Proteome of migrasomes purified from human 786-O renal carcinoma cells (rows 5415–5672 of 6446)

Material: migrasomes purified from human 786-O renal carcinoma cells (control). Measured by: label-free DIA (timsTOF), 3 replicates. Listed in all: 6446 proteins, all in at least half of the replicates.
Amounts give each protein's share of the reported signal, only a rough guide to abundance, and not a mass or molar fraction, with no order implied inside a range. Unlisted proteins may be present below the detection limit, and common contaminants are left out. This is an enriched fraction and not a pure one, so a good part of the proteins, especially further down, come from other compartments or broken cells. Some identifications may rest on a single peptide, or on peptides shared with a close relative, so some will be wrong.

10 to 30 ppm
Protein AATF (AATF); A disintegrin and metalloproteinase with thrombospondin motifs 12 (ADAMTS12); Adenylate cyclase type 7 (ADCY7); Ferroptosis suppressor protein 1 (AIFM2); A-kinase anchor protein 11 (AKAP11); Aldo-keto reductase family 1 member C3 (AKR1C3); AKT-interacting protein (AKTIP); Archaemetzincin-2 (AMZ2); Protein angel homolog 2 (ANGEL2); Ankyrin-1 (ANK1); AP-4 complex subunit mu-1 (AP4M1); AP-5 complex subunit beta-1 (AP5B1); AP-5 complex subunit zeta-1 (AP5Z1); Rho GTPase-activating protein 6 (ARHGAP6); AT-rich interactive domain-containing protein 1A (ARID1A); ATPase family AAA domain-containing protein 2 (ATAD2); Autophagy-related protein 101 (ATG101); Copper-transporting ATPase 2 (ATP7B); Probable phospholipid-transporting ATPase IIB (ATP9B); Beta-1,4 N-acetylgalactosaminyltransferase 1 (B4GALNT1); Beta-1,4-galactosyltransferase 1 (B4GALT1); BRCA2 and CDKN1A-interacting protein (BCCIP); BET1-like protein (BET1L); Biogenesis of lysosome-related organelles complex 1 subunit 6 (BLOC1S6).
Bridge-like lipid transfer protein family member 3B (BLTP3B); BLOC-1-related complex subunit 5 (BORCS5); Mitotic checkpoint serine/threonine-protein kinase BUB1 (BUB1); Uncharacterized protein C1orf21 (C1orf21); Uncharacterized protein C1orf50 (C1orf50); Uncharacterized protein C3orf38 (C3orf38); Complement C4-A (C4A); Coiled-coil domain-containing protein 28B (CCDC28B); Centromere protein K (CENPK); Centrosomal protein of 97 kDa (CEP97); Choline kinase alpha (CHKA); CNK3/IPCEF1 fusion protein (CNK3/IPCEF1/CNKSR3); CCR4-NOT transcription complex subunit 3 (CNOT3); CCR4-NOT transcription complex subunit 7 (CNOT7); Conserved oligomeric Golgi complex subunit 6 (COG6); COMM domain-containing protein 8 (COMMD8); C-terminal-binding protein 1 (CTBP1); Protein CASP (CUX1); Dynactin subunit 4 (DCTN4); ATP-dependent RNA helicase DDX51 (DDX51); Probable ATP-dependent RNA helicase DDX60-like (DDX60L); Derlin-1 (DERL1); Diacylglycerol kinase delta (DGKD); Short-chain dehydrogenase/reductase 3 (DHRS3).
Pre-mRNA-splicing factor ATP-dependent RNA helicase DHX16 (DHX16); Dedicator of cytokinesis protein 4 (DOCK4); Dysbindin (DTNBP1); Extracellular matrix protein 2 (ECM2); EGF-containing fibulin-like extracellular matrix protein 1 (EFEMP1); Echinoderm microtubule-associated protein-like 2 (EML2); Endonuclease V (ENDOV); ERBB receptor feedback inhibitor 1 (ERRFI1); Splicing factor ESS-2 homolog (ESS2); Electron transfer flavoprotein-ubiquinone oxidoreductase, mitochondrial (ETFDH); Protein FAM118A (FAM118A); Protein FAM171B (FAM171B); Protein FAM83H (FAM83H); F-box only protein 44 (FBXO44); F-BAR domain only protein 2 (FCHO2); FHF complex subunit HOOK interacting protein 2A (FHIP2A); Ribitol-5-phosphate transferase FKTN (FKTN); Folate receptor alpha (FOLR1); Fos-related antigen 1 (FOSL1); Tyrosine-protein kinase Fyn (FYN); N-acetylgalactosamine kinase (GALK2); GAS2-like protein 1 (GAS2L1); Guanylate-binding protein 3 (GBP3); GRIP and coiled-coil domain-containing protein 1 (GCC1).
GRIP and coiled-coil domain-containing protein 2 (GCC2); Glutamine--fructose-6-phosphate aminotransferase [isomerizing] 2 (GFPT2); GH3 domain-containing protein (GHDC); Glycoprotein integral membrane protein 1 (GINM1); Glutaredoxin-2, mitochondrial (GLRX2); Guanine nucleotide-binding protein G(I)/G(S)/G(O) subunit gamma-7 (GNG7); N-acetylglucosamine-1-phosphotransferase subunits alpha/beta (GNPTAB); GPN-loop GTPase 3 (GPN3); Glutathione S-transferase theta-1 (GSTT1); General transcription factor 3C polypeptide 1 (GTF3C1); Proheparin-binding EGF-like growth factor (HBEGF); Histone deacetylase 2 (HDAC2); Histone deacetylase 8 (HDAC8); HEAT repeat-containing protein 3 (HEATR3); HEAT repeat-containing protein 6 (HEATR6); Abasic site processing protein HMCES (HMCES); 4-hydroxy-2-oxoglutarate aldolase, mitochondrial (HOGA1); Intraflagellar transport protein 20 homolog (IFT20); Intraflagellar transport protein 22 homolog (IFT22); Inhibitor of nuclear factor kappa-B kinase subunit beta (IKBKB); Interleukin-27 receptor subunit alpha (IL27RA); Inositol polyphosphate-4-phosphatase type I A (INPP4A); Integrator complex subunit 14 (INTS14); Integrin beta-6 (ITGB6).
Bifunctional arginine demethylase and lysyl-hydroxylase JMJD6 (JMJD6); Junctophilin-1 (JPH1); KN motif and ankyrin repeat domain-containing protein 1 (KANK1); Uncharacterized protein KIAA0040 (KIAA0040); Kinesin-like protein KIF13A (KIF13A); Kinesin-like protein KIFC1 (KIFC1); DNA ligase 1 (LIG1); DNA ligase 3 (LIG3); Phosphatidate phosphatase LPIN3 (LPIN3); Leucine-rich repeats and immunoglobulin-like domains protein 2 (LRIG2); Low-density lipoprotein receptor-related protein 10 (LRP10); Leucine-rich repeat-containing protein 20 (LRRC20); Leucine zipper putative tumor suppressor 2 (LZTS2); MAP7 domain-containing protein 3 (MAP7D3); N6-Methyl-AMP deaminase (MAPDA); Mitogen-activated protein kinase 9 (MAPK9); Nucleotidyltransferase MB21D2 (MB21D2); Methyl-CpG-binding domain protein 3 (MBD3); Mediator of RNA polymerase II transcription subunit 23 (MED23); Major facilitator superfamily domain-containing protein 9 (MFSD9); MHC class I polypeptide-related sequence B (MICB); GATOR2 complex protein MIOS (MIOS); MAP kinase-interacting serine/threonine-protein kinase 2 (MKNK2); MOB kinase activator 3C (MOB3C).
Mortality factor 4-like protein 2 (MORF4L2); M-phase phosphoprotein 6 (MPHOSPH6); Mpv17-like protein 2 (MPV17L2); Large ribosomal subunit protein uL23m (MRPL23); Large ribosomal subunit protein mL51 (MRPL51); DNA mismatch repair protein Msh3 (MSH3); Microtubule cross-linking factor 2 (MTCL2); Methylenetetrahydrofolate reductase (NADPH) (MTHFR); Mitochondrial nucleoid-associated protein 1 (MTNAP1); Protein MTSS 1 (MTSS1); Myosin light chain kinase, smooth muscle (MYLK); Unconventional myosin-XIX (MYO19); Mitotic-spindle organizing protein 1 (MZT1); Putative nascent polypeptide-associated complex subunit alpha-like protein (NACA4P); Neuron navigator 2 (NAV2); NFATC2-interacting protein (NFATC2IP); NF-kappa-B inhibitor beta (NFKBIB); Neuroguidin (NGDN); Protein FAN (NSMAF); Numb-like protein (NUMBL); Nuclear valosin-containing protein-like (NVL); ADP-ribose glycohydrolase OARD1 (OARD1); 2'-5'-oligoadenylate synthase-like protein (OASL); Inactive ubiquitin thioesterase OTULINL (OTULINL).
Oxidoreductase-like domain-containing protein 1 (OXLD1); Pannexin-3 (PANX3); Protein mono-ADP-ribosyltransferase PARP9 (PARP9); Protocadherin-7 (PCDH7); cGMP-inhibited 3',5'-cyclic phosphodiesterase 3B (PDE3B); Inactive tyrosine-protein kinase PEAK1 (PEAK1); Peroxisomal ATPase PEX1 (PEX1); Geranylgeranyl transferase type-1 subunit beta (PGGT1B); Glucose 1,6-bisphosphate synthase (PGM2L1); Phosphorylase b kinase regulatory subunit alpha, liver isoform (PHKA2); Phosphorylase b kinase gamma catalytic chain, liver/testis isoform (PHKG2); PH domain leucine-rich repeat-containing protein phosphatase 1 (PHLPP1); PH domain leucine-rich repeat-containing protein phosphatase 2 (PHLPP2); Phosphatidylinositol 4-kinase beta (PI4KB); Fibrocystin-L (PKHD1L1); Plakophilin-2 (PKP2); 1-phosphatidylinositol 4,5-bisphosphate phosphodiesterase delta-1 (PLCD1); Pleckstrin homology domain-containing family A member 7 (PLEKHA7); Pleckstrin homology domain-containing family M member 1 (PLEKHM1); Perilipin-2 (PLIN2); Xaa-Arg dipeptidase (PM20D2); Protein-serine O-palmitoleoyltransferase porcupine (PORCN); Protein phosphatase 1F (PPM1F); Nuclear inhibitor of protein phosphatase 1 (PPP1R8).
Serine/threonine-protein phosphatase 4 regulatory subunit 2 (PPP4R2); Prostaglandin reductase 2 (PTGR2); Tyrosine-protein phosphatase non-receptor type 9 (PTPN9); Pseudouridine-5'-phosphatase (PUDP); Transcriptional activator protein Pur-alpha (PURA); Uncharacterized protein FLJ45252 (Q6ZSR9); Ras-related protein Rab-20 (RAB20); Rab GTPase-binding effector protein 2 (RABEP2); Geranylgeranyl transferase type-2 subunit alpha (RABGGTA); RNA-binding protein Raly (RALY); Ras and EF-hand domain-containing protein (RASEF); RNA-binding protein 45 (RBM45); Reversion-inducing cysteine-rich protein with Kazal motifs (RECK); Regulator of G-protein signaling 14 (RGS14); Ribosomal oxygenase 1 (RIOX1); Receptor-interacting serine/threonine-protein kinase 4 (RIPK4); E3 ubiquitin-protein ligase RNF149 (RNF149); E3 ubiquitin-protein ligase RNF34 (RNF34); E3 ubiquitin-protein ligase RNFT1 (RNFT1); Large ribosomal subunit protein eL34 (RPL34); Reticulon-4 receptor-like 2 (RTN4RL2); Specifically androgen-regulated gene protein (SARG); Secernin-2 (SCRN2); Epimerase family protein SDR39U1 (SDR39U1).
Serine dehydratase-like (SDSL); Sentrin-specific protease 2 (SENP2); Sentrin-specific protease 8 (SENP8); SEC14 domain and spectrin repeat-containing protein 1 (SESTD1); Splicing factor 3B subunit 4 (SF3B4); Protein shisa-9 (SHISA9); Protein SHQ1 homolog (SHQ1); Thiamine transporter 1 (SLC19A2); Brain mitochondrial carrier protein 1 (SLC25A14/SLC25A30); Mitochondrial nicotinamide adenine dinucleotide transporter SLC25A51 (SLC25A51); Equilibrative nucleoside transporter 3 (SLC29A3); Solute carrier family 35 member F5 (SLC35F5); Synaptosomal-associated protein 47 (SNAP47); Sorting nexin-11 (SNX11); Sorting nexin-7 (SNX7); Suppressor of cytokine signaling 6 (SOCS6); Sorcin (SRI); Serine/arginine-rich splicing factor 5 (SRSF5); Serine/threonine-protein kinase 16 (STK16); Serine/threonine-protein kinase 17A (STK17A); Stomatin-like protein 1 (STOML1); Stonin-2 (STON2); Syntaxin-8 (STX8); Rho GTPase-activating protein SYDE1 (SYDE1).
TGF-beta-activated kinase 1 and MAP3K7-binding protein 3 (TAB3); Transforming acidic coiled-coil-containing protein 1 (TACC1); TBC1 domain family member 7 (TBC1D7); Protransforming growth factor alpha (TGFA); THO complex subunit 2 (THOC2); THO complex subunit 5 (THOC5); Transmembrane protein 168 (TMEM168); Transmembrane protein 179B (TMEM179B); Transmembrane protein 41B (TMEM41B); Protein O-mannosyl-transferase TMTC2 (TMTC2); Target of EGR1 protein 1 (TOE1); EKC/KEOPS complex subunit TPRKB (TPRKB); TNF receptor-associated factor 6 (TRAF6); E3 ubiquitin-protein ligase TRIM36 (TRIM36); Transient receptor potential cation channel subfamily M member 4 (TRPM4); Tetratricopeptide repeat protein 21B (TTC21B); Tetratricopeptide repeat protein 5 (TTC5); Tubulin epsilon chain (TUBE1); Gamma-tubulin complex component 6 (TUBGCP6); Tubby-related protein 3 (TULP3); Speckle targeted PIP5K1A-regulated poly(A) polymerase (TUT1); Terminal uridylyltransferase 4 (TUT4); Protein unc-119 homolog A (UNC119); Vasorin (VASN).
Vam6/Vps39-like protein (VPS39); Vacuolar protein sorting-associated protein 41 homolog (VPS41); Syndetin (VPS50); Serine/threonine-protein kinase VRK2 (VRK2); WASH complex subunit 1 (WASHC1/WASH3P/WASH2P); WD repeat-containing protein 70 (WDR70); WD repeat-containing protein 74 (WDR74); WD repeat-containing protein 89 (WDR89); NEDD4-like E3 ubiquitin-protein ligase WWP1 (WWP1); NEDD4-like E3 ubiquitin-protein ligase WWP2 (WWP2); Threonylcarbamoyl-AMP synthase (YRDC); Transcriptional repressor protein YY1 (YY1); Zinc finger CCCH domain-containing protein 4 (ZC3H4); Zinc finger CCHC domain-containing protein 8 (ZCCHC8); Palmitoyltransferase ZDHHC18 (ZDHHC18); Palmitoyltransferase ZDHHC6 (ZDHHC6); Zinc finger protein 428 (ZNF428); E3 ubiquitin-protein ligase ZNF598 (ZNF598).